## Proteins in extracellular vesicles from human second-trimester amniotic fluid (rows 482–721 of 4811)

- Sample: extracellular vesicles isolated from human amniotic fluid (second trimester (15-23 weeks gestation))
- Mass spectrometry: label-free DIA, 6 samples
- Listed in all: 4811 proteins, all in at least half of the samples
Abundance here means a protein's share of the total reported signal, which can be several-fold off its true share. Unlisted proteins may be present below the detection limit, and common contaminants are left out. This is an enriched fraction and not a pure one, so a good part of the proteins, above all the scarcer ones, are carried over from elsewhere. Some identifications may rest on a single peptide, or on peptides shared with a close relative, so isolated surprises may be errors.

gene,protein,share (ppm),seen in,annotated in
S100A10,Protein S100-A10,160,6/6,
APOM,Apolipoprotein M,160,6/6,secreted
ITGAV,Integrin alpha-V,160,6/6,cell membrane and cell junction
TUBB2A,Tubulin beta-2A chain,160,6/6,cytoplasm and cytoskeleton
SRPX,Sushi repeat-containing protein SRPX,160,6/6,cell surface
PTGDS,Prostaglandin-H2 D-isomerase,160,6/6,rough endoplasmic reticulum and nucleus
IGHM,Immunoglobulin heavy constant mu,160,6/6,secreted and cell membrane
TMC4,Voltage-gated chloride channel TMC4,160,6/6,membrane
RAP2C,Ras-related protein Rap-2c,160,6/6,cytoplasm and recycling endosome membrane
ADCY8,Adenylate cyclase type 8,150,6/6,cell membrane and basolateral cell membrane
ORM2,Alpha-1-acid glycoprotein 2,150,6/6,secreted
IDH1,Isocitrate dehydrogenase [NADP] cytoplasmic,150,6/6,cytoplasm and cytosol
GAA,Lysosomal alpha-glucosidase,150,6/6,lysosome
HP,Haptoglobin,150,6/6,secreted
ACTR2,Actin-related protein 2,150,6/6,cytoplasm and cytoskeleton
SULT1B1,Sulfotransferase 1B1,150,6/6,cytoplasm
FRMPD1,FERM and PDZ domain-containing protein 1,150,6/6,cytoplasm and cytosol
LAMA3,Laminin subunit alpha-3,150,6/6,secreted and extracellular space
LYZ,Lysozyme C,150,6/6,secreted
UBR4,E3 ubiquitin-protein ligase UBR4,150,6/6,cytoplasm and cytoskeleton
CEACAM5,Cell adhesion molecule CEACAM5,150,6/6,cell membrane and apical cell membrane
DYNC1H1,Cytoplasmic dynein 1 heavy chain 1,150,6/6,cytoplasm and cytoskeleton
UBA1,Ubiquitin-like modifier-activating enzyme 1,150,6/6,cytoplasm and mitochondrion
ARF4,ADP-ribosylation factor 4,150,6/6,Golgi and membrane
IGLV2-14,Immunoglobulin lambda variable 2-14,150,6/6,secreted and cell membrane
YWHAH,14-3-3 protein eta,150,6/6,
TMPRSS11B,Transmembrane protease serine 11B,150,6/6,cell membrane
SULT2A1,Sulfotransferase 2A1,150,6/6,cytoplasm
MUC17,Mucin-17,150,6/6,cell membrane and secreted
CLDN1,Claudin-1,150,6/6,cell junction and tight junction
PLOD2,"Procollagen-lysine,2-oxoglutarate 5-dioxygenase 2",150,6/6,rough endoplasmic reticulum membrane
PSG4,Pregnancy-specific beta-1-glycoprotein 4,150,6/6,secreted
EEF1A2,Elongation factor 1-alpha 2,150,6/6,endoplasmic reticulum
CD109,CD109 antigen,150,6/6,cell membrane
RPS15A,Small ribosomal subunit protein uS8,140,6/6,cytoplasm and nucleus
MYO1D,Unconventional myosin-Id,140,6/6,cytoplasm and perikaryon
MET,Hepatocyte growth factor receptor,140,6/6,membrane and secreted
CCT6A,T-complex protein 1 subunit zeta,140,6/6,cytoplasm
BAIAP2,BAR/IMD domain-containing adapter protein 2,140,6/6,cytoplasm and membrane
IGLV1-40,Immunoglobulin lambda variable 1-40,140,6/6,secreted and cell membrane
ALPP,"Alkaline phosphatase, placental type",140,6/6,cell membrane
RAB5C,Ras-related protein Rab-5C,140,6/6,cell membrane and early endosome membrane
SLITRK4,SLIT and NTRK-like protein 4,140,6/6,membrane and cell membrane
COPA,Coatomer subunit alpha,140,6/6,cytoplasm and Golgi
IQGAP1,Ras GTPase-activating-like protein IQGAP1,140,6/6,cell membrane and nucleus
CHMP4B,Charged multivesicular body protein 4b,140,6/6,cytoplasm and cytosol
CAB39,Calcium-binding protein 39,140,6/6,cytoplasm
RPS4X,"Small ribosomal subunit protein eS4, X isoform",140,6/6,cytoplasm and nucleus
LRG1,Leucine-rich alpha-2-glycoprotein,140,6/6,secreted
SART3,"Spliceosome associated factor 3, U4/U6 recycling protein",140,6/6,nucleus and nucleoplasm
RAB2A,Ras-related protein Rab-2A,140,6/6,endoplasmic reticulum and melanosome
VTA1,Vacuolar protein sorting-associated protein VTA1 homolog,140,6/6,cytoplasm and endosome membrane
MYL6,Myosin light polypeptide 6,140,6/6,
FBN1,Fibrillin-1,130,6/6,secreted and extracellular space
LAMC2,Laminin subunit gamma-2,130,6/6,secreted and extracellular space
MATN2,Matrilin-2,130,6/6,secreted
EBI3,Interleukin-27 subunit beta,130,6/6,secreted
PRDX5,"Peroxiredoxin-5, mitochondrial",130,6/6,mitochondrion and cytoplasm
CD82,CD82 antigen,130,6/6,cell membrane and cytoplasmic vesicle
SLC2A3,"Solute carrier family 2, facilitated glucose transporter member 3",130,6/6,cell membrane and perikaryon
JUP,Junction plakoglobin,130,6/6,cell junction and adherens junction
PLD3,5'-3' exonuclease PLD3,130,6/6,endoplasmic reticulum and lysosome
SORD,Sorbitol dehydrogenase,130,6/6,mitochondrion and cell projection
KRT8,"Keratin, type II cytoskeletal 8",130,6/6,cytoplasm and nucleus
MGAT1,"Alpha-1,3-mannosyl-glycoprotein 2-beta-N-acetylglucosaminyltransferase",130,6/6,Golgi and cytoplasm
FASN,Fatty acid synthase,130,6/6,cytoplasm and melanosome
CAPZB,F-actin-capping protein subunit beta,130,6/6,cytoplasm and cytoskeleton
YWHAQ,14-3-3 protein theta,130,6/6,cytoplasm
TKT,Transketolase,130,6/6,
H3-7,Histone H3-7,130,6/6,nucleus and chromosome
EFEMP2,EGF-containing fibulin-like extracellular matrix protein 2,130,6/6,secreted and extracellular space
ALDH1A1,Aldehyde dehydrogenase 1A1,130,6/6,cytoplasm and cytosol
MUC16,Mucin-16,130,6/6,cell membrane and secreted
AP2M1,AP-2 complex subunit mu,130,6/6,cell membrane and membrane
ASAH2,Neutral ceramidase,130,6/6,cell membrane and membrane raft
YES1,Tyrosine-protein kinase Yes,130,6/6,cell membrane and cytoplasm
CPA1,Carboxypeptidase A1,130,6/6,secreted
MYADM,Myeloid-associated differentiation marker,130,6/6,membrane
FXYD1,Phospholemman,130,6/6,cell membrane and sarcolemma
BPIFB1,BPI fold-containing family B member 1,130,6/6,secreted
PZP,Pregnancy zone protein,120,6/6,secreted
CPVL,Probable serine carboxypeptidase CPVL,120,6/6,
SERPINB6,Serpin B6,120,6/6,cytoplasm
MUC4,Mucin-4,120,6/6,cell membrane and secreted
MMP10,Stromelysin-2,120,6/6,secreted and extracellular space
PPIB,Peptidyl-prolyl cis-trans isomerase B,120,6/6,virion and endoplasmic reticulum
FUCA2,Plasma alpha-L-fucosidase,120,6/6,secreted
MAP2K2,Dual specificity mitogen-activated protein kinase kinase 2,120,6/6,cytoplasm and membrane
LEP,Leptin,120,6/6,secreted
TUT7,Terminal uridylyltransferase 7,120,6/6,cytoplasm
PGLYRP2,N-acetylmuramoyl-L-alanine amidase,120,6/6,secreted and membrane
SLC19A3,Thiamine transporter 2,120,6/6,membrane
CHMP2A,Charged multivesicular body protein 2a,120,6/6,late endosome membrane and nucleus
EXT1,Exostosin-1,120,6/6,Golgi and endoplasmic reticulum
CST3,Cystatin-C,120,6/6,secreted
GLA,Alpha-galactosidase A,120,6/6,lysosome
COL18A1,Collagen alpha-1(XVIII) chain,120,6/6,secreted and extracellular space
FAT4,Protocadherin Fat 4,120,6/6,membrane
NAGLU,Alpha-N-acetylglucosaminidase,120,6/6,lysosome
MELTF,Melanotransferrin,120,6/6,cell membrane
CBR3,Carbonyl reductase [NADPH] 3,120,6/6,cytoplasm
SCGB3A2,Secretoglobin family 3A member 2,120,6/6,secreted
TMPRSS2,Transmembrane protease serine 2,120,6/6,cell membrane and secreted
PBLD,Phenazine biosynthesis-like domain-containing protein,120,6/6,
TOLLIP,Toll-interacting protein,120,6/6,cytoplasm and endosome
CHMP5,Charged multivesicular body protein 5,120,6/6,cytoplasm and cytosol
PACSIN3,Protein kinase C and casein kinase substrate in neurons protein 3,120,6/6,cytoplasm and cell membrane
RALA,Ras-related protein Ral-A,120,6/6,cell membrane and cleavage furrow
SLC23A1,Solute carrier family 23 member 1,120,6/6,cell membrane
GNAI3,Guanine nucleotide-binding protein G(i) subunit alpha-3,120,6/6,cytoplasm and cell membrane
TMC5,Transmembrane channel-like protein 5,120,6/6,membrane
KRT19,"Keratin, type I cytoskeletal 19",120,6/6,
PNP,Purine nucleoside phosphorylase,120,6/6,cytoplasm
PLS3,Plastin-3,120,6/6,cytoplasm
SLC3A2,Amino acid transporter heavy chain SLC3A2,120,6/6,apical cell membrane and cell membrane
STK24,Serine/threonine-protein kinase 24,120,6/6,cytoplasm and nucleus
HBZ,Hemoglobin subunit zeta,110,6/6,
HEXA,Beta-hexosaminidase subunit alpha,110,6/6,lysosome
NEU1,Sialidase-1,110,6/6,lysosome and cell membrane
NAALAD2,N-acetylated-alpha-linked acidic dipeptidase 2,110,6/6,cell membrane
RAP1A,Ras-related protein Rap-1A,110,6/6,cell membrane and cytoplasm
SULT2B1,Sulfotransferase 2B1,110,6/6,cytoplasm and cytosol
BLMH,Bleomycin hydrolase,110,6/6,cytoplasm and cytoplasmic granule
PFKL,"ATP-dependent 6-phosphofructokinase, liver type",110,6/6,cytoplasm
AKR7A2,Aflatoxin B1 aldehyde reductase member 2,110,6/6,mitochondrion and Golgi
EXTL2,Exostosin-like 2,110,6/6,endoplasmic reticulum and secreted
CFI,Complement factor I,110,6/6,secreted and extracellular space
ALDH1L1,Cytosolic 10-formyltetrahydrofolate dehydrogenase,110,6/6,cytoplasm and cytosol
KIF3B,Kinesin-like protein KIF3B,110,6/6,cytoplasm and cytoskeleton
GALM,Galactose mutarotase,110,6/6,cytoplasm
CRYZ,Quinone oxidoreductase,110,6/6,cytoplasm
DAB1,Disabled homolog 1,110,6/6,cytoplasm
NOTUM,Palmitoleoyl-protein carboxylesterase NOTUM,110,6/6,secreted
PRCP,Lysosomal Pro-X carboxypeptidase,110,6/6,lysosome
IGHV3-64D,Immunoglobulin heavy variable 3-64D,110,6/6,secreted and cell membrane
FBP1,"Fructose-1,6-bisphosphatase 1",110,6/6,
ACP3,Prostatic acid phosphatase,110,6/6,secreted and cell membrane
OTUB1,Ubiquitin thioesterase OTUB1,110,6/6,cytoplasm
TIMP3,Metalloproteinase inhibitor 3,110,6/6,secreted and extracellular space
ALDOC,Fructose-bisphosphate aldolase C,110,6/6,
RAB6A,Ras-related protein Rab-6A,110,6/6,Golgi and cytoplasmic vesicle
PGLS,6-phosphogluconolactonase,110,6/6,cytoplasm
CLIC5,Chloride intracellular channel protein 5,110,6/6,cytoplasm and cytoskeleton
MDH1,"Malate dehydrogenase, cytoplasmic",110,6/6,cytoplasm and cytosol
DPYSL2,Dihydropyrimidinase-related protein 2,110,6/6,cytoplasm and cytosol
ATP1A3,Sodium/potassium-transporting ATPase subunit alpha-3,110,6/6,cell membrane
TNC,Tenascin,110,6/6,secreted and extracellular space
CACNA2D1,Voltage-dependent calcium channel subunit alpha-2/delta-1,110,6/6,membrane and cell membrane
PRKG2,cGMP-dependent protein kinase 2,110,6/6,apical cell membrane
ENTPD8,Ectonucleoside triphosphate diphosphohydrolase 8,110,6/6,cell membrane
ARPC2,Actin-related protein 2/3 complex subunit 2,110,6/6,cytoplasm and cytoskeleton
RAB8A,Ras-related protein Rab-8A,110,6/6,cell membrane and Golgi
APOF,Apolipoprotein F,110,6/6,secreted
ICAM1,Intercellular adhesion molecule 1,110,6/6,membrane
CCT7,T-complex protein 1 subunit eta,110,6/6,cytoplasm
VIL1,Villin-1,110,6/6,cytoplasm and cytoskeleton
MMP2,72 kDa type IV collagenase,110,6/6,secreted and extracellular space
ATP5F1B,"ATP synthase F(1) complex subunit beta, mitochondrial",110,6/6,mitochondrion
BSG,Basigin,110,6/6,melanosome and cell membrane
CNP,"2',3'-cyclic-nucleotide 3'-phosphodiesterase",110,6/6,membrane and melanosome
CACNA2D2,Voltage-dependent calcium channel subunit alpha-2/delta-2,110,6/6,membrane
LFNG,"Beta-1,3-N-acetylglucosaminyltransferase lunatic fringe",100,6/6,Golgi
COL4A2,Collagen alpha-2(IV) chain,100,6/6,secreted and extracellular space
RBP1,Retinol-binding protein 1,100,6/6,cytoplasm and lipid droplet
ADAMTS9,A disintegrin and metalloproteinase with thrombospondin motifs 9,100,6/6,secreted and extracellular space
GSR,"Glutathione reductase, mitochondrial",100,6/6,mitochondrion and cytoplasm
EPHX2,Bifunctional epoxide hydrolase 2,100,6/6,cytoplasm and peroxisome
CPNE3,Copine-3,100,6/6,nucleus and cytoplasm
ANXA7,Annexin A7,100,6/6,
HADH,"Hydroxyacyl-coenzyme A dehydrogenase, mitochondrial",100,6/6,mitochondrion
C2,Complement C2,100,6/6,secreted and cell surface
L3MBTL3,Lethal(3)malignant brain tumor-like protein 3,100,4/6,nucleus
STAB1,Stabilin-1,100,6/6,membrane
LCT,Lactase/phlorizin hydrolase,100,6/6,apical cell membrane
IGLV8-61,Immunoglobulin lambda variable 8-61,100,6/6,secreted and cell membrane
NUTF2,Nuclear transport factor 2,100,6/6,cytoplasm and cytosol
MMP16,Matrix metalloproteinase-16,100,5/6,cell membrane and secreted
S100A4,Protein S100-A4,100,6/6,secreted and nucleus
CTHRC1,Collagen triple helix repeat-containing protein 1,100,6/6,secreted and extracellular space
IGHV3-38,Probable non-functional immunoglobulin heavy variable 3-38,100,6/6,secreted and cell membrane
EPPK1,Epiplakin,100,6/6,cytoplasm and cytoskeleton
CA1,Carbonic anhydrase 1,100,6/6,cytoplasm
DHRS11,Dehydrogenase/reductase SDR family member 11,100,6/6,secreted
ACLY,ATP-citrate synthase,100,6/6,cytoplasm and cytosol
LSR,Lipolysis-stimulated lipoprotein receptor,100,6/6,cell membrane and cell junction
FKBP1A,Peptidyl-prolyl cis-trans isomerase FKBP1A,100,6/6,cytoplasm and cytosol
PODXL,Podocalyxin,100,6/6,apical cell membrane and cell projection
SOD3,Extracellular superoxide dismutase [Cu-Zn],100,6/6,secreted and extracellular space
IGLV7-43,Immunoglobulin lambda variable 7-43,100,6/6,secreted and cell membrane
FBN2,Fibrillin-2,99,6/6,secreted and extracellular space
CYFIP1,Cytoplasmic FMR1-interacting protein 1,99,6/6,cytoplasm and perinuclear region
IGHV4-30-2,Immunoglobulin heavy variable 4-30-2,99,6/6,secreted and cell membrane
SH3GL1,Endophilin-A2,99,6/6,cytoplasm and early endosome membrane
P4HB,Protein disulfide-isomerase,99,6/6,endoplasmic reticulum and melanosome
RPLP1,Large ribosomal subunit protein P1,98,6/6,
LIPA,Lysosomal acid lipase/cholesteryl ester hydrolase,98,6/6,lysosome
ORM1,Alpha-1-acid glycoprotein 1,98,6/6,secreted
IGHV6-1,Immunoglobulin heavy variable 6-1,98,6/6,secreted and cell membrane
ADAM10,Disintegrin and metalloproteinase domain-containing protein 10,98,6/6,cell membrane and Golgi
LAMP2,Lysosome-associated membrane glycoprotein 2,98,6/6,lysosome and endosome membrane
FN3K,Fructosamine-3-kinase,98,6/6,
FREM2,FRAS1-related extracellular matrix protein 2,98,6/6,cell membrane
ADH5,Alcohol dehydrogenase class-3,98,6/6,cytoplasm
ALDH16A1,Aldehyde dehydrogenase family 16 member A1,97,6/6,
AP2A1,AP-2 complex subunit alpha-1,97,6/6,cell membrane and membrane
DNPEP,Aspartyl aminopeptidase,97,6/6,cytoplasm
S100A6,Protein S100-A6,97,6/6,nucleus and cytoplasm
PLCB3,"1-phosphatidylinositol 4,5-bisphosphate phosphodiesterase beta-3",97,6/6,cytoplasm and membrane
REG4,Regenerating islet-derived protein 4,96,6/6,secreted
GALNT4,Polypeptide N-acetylgalactosaminyltransferase 4,96,6/6,Golgi
ANO6,Anoctamin-6,96,6/6,cell membrane
GSTM2,Glutathione S-transferase Mu 2,96,6/6,cytoplasm
THBS3,Thrombospondin-3,96,6/6,
BTD,Biotinidase,95,6/6,secreted and extracellular space
SNX33,Sorting nexin-33,95,6/6,cytoplasm and cytosol
RPS8,Small ribosomal subunit protein eS8,95,6/6,cytoplasm and membrane
NAGK,N-acetyl-D-glucosamine kinase,95,6/6,
MARCKS,Myristoylated alanine-rich C-kinase substrate,95,6/6,cell membrane and cytoplasm
EEF1DP3,Putative elongation factor 1-delta-like protein,94,6/6,
PSMD3,26S proteasome non-ATPase regulatory subunit 3,94,6/6,
CHST3,Carbohydrate sulfotransferase 3,94,6/6,Golgi
PPP2CA,Serine/threonine-protein phosphatase 2A catalytic subunit alpha isoform,94,6/6,cytoplasm and nucleus
IDH2,"Isocitrate dehydrogenase [NADP], mitochondrial",94,6/6,mitochondrion
PIGR,Polymeric immunoglobulin receptor,94,6/6,cell membrane and secreted
SERPINB2,Plasminogen activator inhibitor 2,94,6/6,cytoplasm and secreted
BLVRB,Flavin reductase (NADPH),94,6/6,cytoplasm
SORT1,Sortilin,93,6/6,Golgi and endosome membrane
TTYH3,Protein tweety homolog 3,93,6/6,cell membrane
SYPL1,Synaptophysin-like protein 1,93,6/6,cytoplasmic vesicle membrane and melanosome
STX3,Syntaxin-3,93,6/6,apical cell membrane and nucleus
S100A8,Protein S100-A8,92,6/6,secreted and cytoplasm
ANKS4B,Ankyrin repeat and SAM domain-containing protein 4B,92,6/6,cell projection and microvillus
UBE2V1,Ubiquitin-conjugating enzyme E2 variant 1,92,6/6,nucleus
LASP1,LIM and SH3 domain protein 1,92,6/6,cytoplasm and cell cortex
CRP,C-reactive protein,92,6/6,secreted
MFAP2,Microfibrillar-associated protein 2,92,6/6,secreted and extracellular space
RAB5B,Ras-related protein Rab-5B,92,6/6,cell membrane and early endosome membrane
SLC6A11,Sodium- and chloride-dependent GABA transporter 3,92,6/6,cell membrane
RPS3A,Small ribosomal subunit protein eS1,92,6/6,cytoplasm and nucleus
TREH,Trehalase,92,6/6,cell membrane